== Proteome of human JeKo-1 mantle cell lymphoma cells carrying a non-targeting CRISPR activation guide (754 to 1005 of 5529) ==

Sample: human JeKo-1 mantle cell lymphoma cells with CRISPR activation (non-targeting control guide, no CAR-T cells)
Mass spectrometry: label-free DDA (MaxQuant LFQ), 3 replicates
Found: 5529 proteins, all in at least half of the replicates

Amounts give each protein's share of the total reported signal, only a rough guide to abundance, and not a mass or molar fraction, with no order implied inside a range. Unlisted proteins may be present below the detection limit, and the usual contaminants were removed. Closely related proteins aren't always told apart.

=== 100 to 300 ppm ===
AASDHPPT, L-aminoadipate-semialdehyde dehydrogenase-phosphopantetheinyl transferase [Q9NRN7]
ABCF2, ATP-binding cassette sub-family F member 2 [Q9UG63]
ACADM, Medium-chain specific acyl-CoA dehydrogenase, mitochondrial [P11310]
ACAT2, Acetyl-CoA acetyltransferase, cytosolic [Q9BWD1]
ACP1, Low molecular weight phosphotyrosine protein phosphatase [P24666]
ACSL4, Long-chain-fatty-acid--CoA ligase 4 [O60488]
ADNP, Activity-dependent neuroprotector homeobox protein [Q9H2P0]
AFG3L2, Mitochondrial inner membrane m-AAA protease component AFG3L2 [Q9Y4W6]
AIFM1, Apoptosis-inducing factor 1, mitochondrial [O95831]
AIMP2, Aminoacyl tRNA synthase complex-interacting multifunctional protein 2 [Q13155]
AIP, AH receptor-interacting protein [O00170]
AKR1A1, Aldo-keto reductase family 1 member A1 [P14550]
ANKLE2, Ankyrin repeat and LEM domain-containing protein 2 [Q86XL3]
AP1B1, AP-1 complex subunit beta-1 [Q10567]
AP1G1, AP-1 complex subunit gamma-1 [O43747]
AP3B1, AP-3 complex subunit beta-1 [O00203]
APEH, Acylamino-acid-releasing enzyme [P13798]
ARFGEF2, Brefeldin A-inhibited guanine nucleotide-exchange protein 2 [Q9Y6D5]
ARHGAP15, Rho GTPase-activating protein 15 [Q53QZ3]
ASS1, Argininosuccinate synthase [P00966]
ATP5PB, ATP synthase peripheral stalk subunit b, mitochondrial [P24539]
ATP5PD, ATP synthase peripheral stalk subunit d, mitochondrial [O75947]
ATXN2L, Ataxin-2-like protein [Q8WWM7]
BAG6, Large proline-rich protein BAG6 [P46379]
BAZ1B, Tyrosine-protein kinase BAZ1B [Q9UIG0]
BCLAF1, Bcl-2-associated transcription factor 1 [Q9NYF8]
BLMH, Bleomycin hydrolase [Q13867]
BOLA2, BolA-like protein 2 [Q9H3K6]
BOP1, Ribosome biogenesis protein BOP1 [Q14137]
BRIX1, Ribosome biogenesis protein BRX1 homolog [Q8TDN6]
BYSL, Bystin [Q13895]
BZW2, eIF5-mimic protein 1 [Q9Y6E2]
CAPN1, Calpain-1 catalytic subunit [P07384]
CARM1, Histone-arginine methyltransferase CARM1 [Q86X55]
CCAR1, Cell division cycle and apoptosis regulator protein 1 [Q8IX12]
CCAR2, Cell cycle and apoptosis regulator protein 2 [Q8N163]
CDK11B/CDK11A, Cyclin-dependent kinase 11B [P21127]
CEBPZ, CCAAT/enhancer-binding protein zeta [Q03701]
CELF1, CUGBP Elav-like family member 1 [Q92879]
CHMP4B, Charged multivesicular body protein 4b [Q9H444]
CLTA, Clathrin light chain A [P09496]
COPS2, COP9 signalosome complex subunit 2 [P61201]
COPS4, COP9 signalosome complex subunit 4 [Q9BT78]
COX5A, Cytochrome c oxidase subunit 5A, mitochondrial [P20674]
COX5B, Cytochrome c oxidase subunit 5B, mitochondrial [P10606]
CPSF2, Cleavage and polyadenylation specificity factor subunit 2 [Q9P2I0]
CPSF6, Cleavage and polyadenylation specificity factor subunit 6 [Q16630]
CPSF7, Cleavage and polyadenylation specificity factor subunit 7 [Q8N684]
CRKL, Crk-like protein [P46109]
CSNK2B, Casein kinase II subunit beta [P67870]
CSTB, Cystatin-B [P04080]
CTBP1, C-terminal-binding protein 1 [Q13363]
CTNNBL1, Beta-catenin-like protein 1 [Q8WYA6]
CTPS1, CTP synthase 1 [P17812]
CTSC, Dipeptidyl peptidase 1 [P53634]
CUL4B, Cullin-4B [Q13620]
DAZAP1, DAZ-associated protein 1 [Q96EP5]
DCK, Deoxycytidine kinase [P27707]
DDX23, Probable ATP-dependent RNA helicase DDX23 [Q9BUQ8]
DDX27, Probable ATP-dependent RNA helicase DDX27 [Q96GQ7]
DDX39A, ATP-dependent RNA helicase DDX39A [O00148]
DDX42, ATP-dependent RNA helicase DDX42 [Q86XP3]
DFFA, DNA fragmentation factor subunit alpha [O00273]
DIAPH1, Protein diaphanous homolog 1 [O60610]
DIS3, Exosome complex exonuclease RRP44 [Q9Y2L1]
DNAJC7, DnaJ homolog subfamily C member 7 [Q99615]
DNAJC9, DnaJ homolog subfamily C member 9 [Q8WXX5]
DNPEP, Aspartyl aminopeptidase [Q9ULA0]
DPP3, Dipeptidyl peptidase 3 [Q9NY33]
DRG1, Developmentally-regulated GTP-binding protein 1 [Q9Y295]
DTYMK, Thymidylate kinase [P23919]
ECHS1, Enoyl-CoA hydratase, mitochondrial [P30084]
EDC4, Enhancer of mRNA-decapping protein 4 [Q6P2E9]
EEF1A2, Elongation factor 1-alpha 2 [Q05639]
EEF1E1, Eukaryotic translation elongation factor 1 epsilon-1 [O43324]
EIF1, Eukaryotic translation initiation factor 1 [P41567]
EIF1AX/EIF1AY, Eukaryotic translation initiation factor 1A, X-chromosomal [P47813]
EIF2A, Eukaryotic translation initiation factor 2A [Q9BY44]
EIF2B1, Translation initiation factor eIF2B subunit alpha [Q14232]
EIF3K, Eukaryotic translation initiation factor 3 subunit K [Q9UBQ5]
EIF4G2, Eukaryotic translation initiation factor 4 gamma 2 [P78344]
ELOB, Elongin-B [Q15370]
EPB41, Protein 4.1 [P11171]
FAU, Ubiquitin-like FUBI-ribosomal protein eS30 fusion protein [P62861]
FDXR, NADPH:adrenodoxin oxidoreductase, mitochondrial [P22570]
FKBP1A, Peptidyl-prolyl cis-trans isomerase FKBP1A [P62942]
G3BP2, Ras GTPase-activating protein-binding protein 2 [Q9UN86]
GATD3, Glutamine amidotransferase class 1 domain containing 3 [H7C1F6]
GLOD4, Glyoxalase domain-containing protein 4 [Q9HC38]
GNL3, Guanine nucleotide-binding protein-like 3 [Q9BVP2]
GOT2, Aspartate aminotransferase, mitochondrial [P00505]
GRHPR, Glyoxylate reductase/hydroxypyruvate reductase [Q9UBQ7]
GSR, Glutathione reductase, mitochondrial [P00390]
GTF2F2, General transcription factor IIF subunit 2 [P13984]
H1-3, Histone H1.3 [P16402]
HDAC1, Histone deacetylase 1 [Q13547]
HK1, Hexokinase-1 [P19367]
HK2, Hexokinase-2 [P52789]
HLA-B, HLA class I histocompatibility antigen, B alpha chain [P01889]
HLA-DRB1, HLA class II histocompatibility antigen, DRB1 beta chain [P01911]
HMGCS1, Hydroxymethylglutaryl-CoA synthase, cytoplasmic [Q01581]
HNRNPDL, Heterogeneous nuclear ribonucleoprotein D-like [O14979]
HSD17B4, Peroxisomal multifunctional enzyme type 2 [P51659]
IDH1, Isocitrate dehydrogenase [NADP] cytoplasmic [O75874]
IDH3A, Isocitrate dehydrogenase [NAD] subunit alpha, mitochondrial [P50213]
IDI1, Isopentenyl-diphosphate Delta-isomerase 1 [Q13907]
INPP5D, Phosphatidylinositol 3,4,5-trisphosphate 5-phosphatase 1 [Q92835]
IRF4, Interferon regulatory factor 4 [Q15306]
KIF3B, Kinesin-like protein KIF3B [O15066]
KLC1, Kinesin light chain 1 [Q07866]
KPNA4, Importin subunit alpha-3 [O00629]
KTN1, Kinectin [Q86UP2]
LARP1, La-related protein 1 [Q6PKG0]
LBR, Delta(14)-sterol reductase LBR [Q14739]
LRRC59, Leucine-rich repeat-containing protein 59 [Q96AG4]
LRRFIP1, Leucine-rich repeat flightless-interacting protein 1 [Q32MZ4]
LYAR, Cell growth-regulating nucleolar protein [Q9NX58]
MAGEB2, Melanoma-associated antigen B2 [O15479]
MAP2K2, Dual specificity mitogen-activated protein kinase kinase 2 [P36507]
MAP4, Microtubule-associated protein 4 [P27816]
MAPK1, Mitogen-activated protein kinase 1 [P28482]
MAT2B, Methionine adenosyltransferase 2 subunit beta [Q9NZL9]
MCMBP, Mini-chromosome maintenance complex-binding protein [Q9BTE3]
ME2, NAD-dependent malic enzyme, mitochondrial [P23368]
METAP1, Methionine aminopeptidase 1 [P53582]
MRE11, Double-strand break repair protein MRE11 [P49959]
MYH10, Myosin-10 [P35580]
MYO1E, Unconventional myosin-Ie [Q12965]
MZB1, Marginal zone B- and B1-cell-specific protein [Q8WU39]
NAA10, N-alpha-acetyltransferase 10 [P41227]
NAA50, N-alpha-acetyltransferase 50 [Q9GZZ1]
NAGK, N-acetyl-D-glucosamine kinase [Q9UJ70]
NANS, N-acetylneuraminate-9-phosphate synthase [Q9NR45]
NCAPH, Condensin complex subunit 2 [Q15003]
NCKAP1L, Nck-associated protein 1-like [P55160]
NHERF1, Na(+)/H(+) exchange regulatory cofactor NHE-RF1 [O14745]
NOC2L, Nucleolar complex protein 2 homolog [Q9Y3T9]
NOC4L, Nucleolar complex protein 4 homolog [Q9BVI4]
NSF, Vesicle-fusing ATPase [P46459]
NUP155, Nuclear pore complex protein Nup155 [O75694]
NUP160, Nuclear pore complex protein Nup160 [Q12769]
NUP205, Nuclear pore complex protein Nup205 [Q92621]
NUP98, Nuclear pore complex protein Nup98-Nup96 [P52948]
OSBP, Oxysterol-binding protein 1 [P22059]
PABPN1/BCL2L2, Polyadenylate-binding protein 2 [Q86U42]
PES1, Pescadillo homolog [O00541]
PGAM5, Serine/threonine-protein phosphatase PGAM5, mitochondrial [Q96HS1]
PGM2, Phosphopentomutase [Q96G03]
PLEC, Plectin [Q15149]
PLIN3, Perilipin-3 [O60664]
PMVK, Phosphomevalonate kinase [Q15126]
PNPT1, Polyribonucleotide nucleotidyltransferase 1, mitochondrial [Q8TCS8]
POLR2B, DNA-directed RNA polymerase II subunit RPB2 [P30876]
PPIL1, Peptidyl-prolyl cis-trans isomerase-like 1 [Q9Y3C6]
PPP1R9A, Neurabin-1 [Q9ULJ8]
PPP2CA, Serine/threonine-protein phosphatase 2A catalytic subunit alpha isoform [P67775]
PPP2R5D, Serine/threonine-protein phosphatase 2A 56 kDa regulatory subunit delta isoform [Q14738]
PPP5C, Serine/threonine-protein phosphatase 5 [P53041]
PRKACA, cAMP-dependent protein kinase catalytic subunit alpha [P17612]
PRKCB, Protein kinase C beta type [P05771]
PRPF4, U4/U6 small nuclear ribonucleoprotein Prp4 [O43172]
PRPF40A, Pre-mRNA-processing factor 40 homolog A [O75400]
PRPSAP1, Phosphoribosyl pyrophosphate synthase-associated protein 1 [Q14558]
PRRC2C, Protein PRRC2C [Q9Y520]
PSMA2, Proteasome subunit alpha type-2 [P25787]
PSMB3, Proteasome subunit beta type-3 [P49720]
PSMB5, Proteasome subunit beta type-5 [P28074]
PSMB7, Proteasome subunit beta type-7 [Q99436]
PSMB8, Proteasome subunit beta type-8 [P28062]
PSMD4, 26S proteasome non-ATPase regulatory subunit 4 [P55036]
PSMD8, 26S proteasome non-ATPase regulatory subunit 8 [P48556]
PSMD9, 26S proteasome non-ATPase regulatory subunit 9 [O00233]
PSME3, Proteasome activator complex subunit 3 [P61289]
PTPN1, Tyrosine-protein phosphatase non-receptor type 1 [P18031]
RAB10, Ras-related protein Rab-10 [P61026]
RAB14, Ras-related protein Rab-14 [P61106]
RAB6A, Ras-related protein Rab-6A [P20340]
RANBP3, Ran-binding protein 3 [Q9H6Z4]
RAVER1, Ribonucleoprotein PTB-binding 1 [Q8IY67]
RB1, Retinoblastoma-associated protein [P06400]
RBBP7, Histone-binding protein RBBP7 [Q16576]
RBM12, RNA-binding protein 12 [Q9NTZ6]
RBM25, RNA-binding protein 25 [P49756]
RBM3, RNA-binding protein 3 [P98179]
RBM39, RNA-binding protein 39 [Q14498]
RBM4, RNA-binding protein 4 [Q9BWF3]
RBM8A, RNA-binding protein 8A [Q9Y5S9]
RCC1, Regulator of chromosome condensation [P18754]
RNASEH2C, Ribonuclease H2 subunit C [Q8TDP1]
RNF213, E3 ubiquitin-protein ligase RNF213 [Q63HN8]
RPA2, Replication protein A 32 kDa subunit [P15927]
RPL36A/RPL36AL, Large ribosomal subunit protein eL42 [P83881]
RPL38, Large ribosomal subunit protein eL38 [P63173]
RRBP1, Ribosome-binding protein 1 [Q9P2E9]
RRM1, Ribonucleoside-diphosphate reductase large subunit [P23921]
S100A13, Protein S100-A13 [Q99584]
SAMHD1, Deoxynucleoside triphosphate triphosphohydrolase SAMHD1 [Q9Y3Z3]
SART3, Spliceosome associated factor 3, U4/U6 recycling protein [Q15020]
SEC24C, Protein transport protein Sec24C [P53992]
SERPINH1, Serpin H1 [P50454]
SF3A2, Splicing factor 3A subunit 2 [Q15428]
SFXN1, Sideroflexin-1 [Q9H9B4]
SGTA, Small glutamine-rich tetratricopeptide repeat-containing protein alpha [O43765]
SLC25A1, Tricarboxylate transport protein, mitochondrial [P53007]
SMARCA4, SWI/SNF-related matrix-associated actin-dependent regulator of chromatin subfamily A member 4 [P51532]
SMU1, WD40 repeat-containing protein SMU1 [Q2TAY7]
SNRPA, U1 small nuclear ribonucleoprotein A [P09012]
SNRPD3, Small nuclear ribonucleoprotein Sm D3 [P62318]
SNRPF, Small nuclear ribonucleoprotein F [P62306]
SNX2, Sorting nexin-2 [O60749]
SRM, Spermidine synthase [P19623]
SRP9, Signal recognition particle 9 kDa protein [P49458]
SRRM2, Serine/arginine repetitive matrix protein 2 [Q9UQ35]
SRSF9, Serine/arginine-rich splicing factor 9 [Q13242]
SSBP1, Single-stranded DNA-binding protein, mitochondrial [Q04837]
SUCLA2, Succinate--CoA ligase [ADP-forming] subunit beta, mitochondrial [Q9P2R7]
SUCLG1, Succinate--CoA ligase [ADP/GDP-forming] subunit alpha, mitochondrial [P53597]
TBRG4, FAST kinase domain-containing protein 4 [Q969Z0]
TCEA1, Transcription elongation factor A protein 1 [P23193]
TFAM, Transcription factor A, mitochondrial [Q00059]
THOC2, THO complex subunit 2 [Q8NI27]
TMA16, Translation machinery-associated protein 16 [Q96EY4]
TPD52L2, Tumor protein D54 [O43399]
TPP2, Tripeptidyl-peptidase 2 [P29144]
TRIM4, E3 ubiquitin-protein ligase TRIM4 [Q9C037]
TTLL12, Tubulin--tyrosine ligase-like protein 12 [Q14166]
TUBA1A/TUBA3D/TUBA3C, Tubulin alpha-1A chain [Q71U36]
TXNDC5, Thioredoxin domain-containing protein 5 [Q8NBS9]
TXNL1, Thioredoxin-like protein 1 [O43396]
U2SURP, U2 snRNP-associated SURP motif-containing protein [O15042]
UBAP2L, Ubiquitin-associated protein 2-like [Q14157]
UBE2O, (E3-independent) E2 ubiquitin-conjugating enzyme [Q9C0C9]
UBTF, Nucleolar transcription factor 1 [P17480]
UCHL5, Ubiquitin carboxyl-terminal hydrolase isozyme L5 [Q9Y5K5]
UGP2, UTP--glucose-1-phosphate uridylyltransferase [Q16851]
UPF1, Regulator of nonsense transcripts 1 [Q92900]
USP39, Ubiquitin carboxyl-terminal hydrolase 39 [Q53GS9]
USP9X, Ubiquitin carboxyl-terminal hydrolase 9X [Q93008]
VAPA, Vesicle-associated membrane protein-associated protein A [Q9P0L0]
VPS26A, Vacuolar protein sorting-associated protein 26A [O75436]
VPS29, Vacuolar protein sorting-associated protein 29 [Q9UBQ0]
VRK1, Serine/threonine-protein kinase VRK1 [Q99986]
WDHD1, WD repeat and HMG-box DNA-binding protein 1 [O75717]
WDR12, Ribosome biogenesis protein WDR12 [Q9GZL7]
WDR3, WD repeat-containing protein 3 [Q9UNX4]
WDR36, WD repeat-containing protein 36 [Q8NI36]
WDR43, WD repeat-containing protein 43 [Q15061]
WDR82, WD repeat-containing protein 82 [Q6UXN9]
XPNPEP1, Xaa-Pro aminopeptidase 1 [Q9NQW7]
YLPM1, YLP motif-containing protein 1 [P49750]
ZC3HAV1, Zinc finger CCCH-type antiviral protein 1 [Q7Z2W4]
ZNF207, BUB3-interacting and GLEBS motif-containing protein ZNF207 [O43670]